Gallus gallus Histone-lysine N-methyltransferase EZH2 (EZH2) [A0A1D5PN50]

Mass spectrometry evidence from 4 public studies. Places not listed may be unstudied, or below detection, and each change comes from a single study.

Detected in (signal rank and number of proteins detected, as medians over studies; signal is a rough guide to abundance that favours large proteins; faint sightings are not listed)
  bursa of Fabricius (Gallus gallus with Reticuloendotheliosis virus): #2000 of 5600 (1 study)
  DT40 cells: #2300 of 5100 (2 studies, 1500 to 3100)
  chondrogenic micromass culture: #4000 of 5900 (1 study)

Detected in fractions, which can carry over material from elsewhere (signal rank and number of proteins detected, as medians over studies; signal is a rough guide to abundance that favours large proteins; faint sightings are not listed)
  DT40 cells, chromatin: #980 of 4200 (1 study)

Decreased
  day 6 vs day 1 of chondrogenic culture [chondrogenic micromass cultures from chicken embryonic limb bud chondroprogenitor cells]: quantified only in Day 1 (n=3)